## H671_4g13212 (Kinesin-like protein KIF15), Cricetulus griseus

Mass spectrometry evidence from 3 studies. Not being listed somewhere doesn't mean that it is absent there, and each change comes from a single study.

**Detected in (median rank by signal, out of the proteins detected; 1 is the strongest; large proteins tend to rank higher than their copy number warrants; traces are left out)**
CHO-K1 cells [rank 380 of 910 (1 study)]
CHO cells [rank 620 of 1100 (1 study)]
V79 cells [rank 1200 of 2200 (1 study)]

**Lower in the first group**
day 7 vs day 3 of fed-batch cultivation — CHO-K1 cells from 2 L bioreactor fed-batch cultivations — 1.9x (n=3)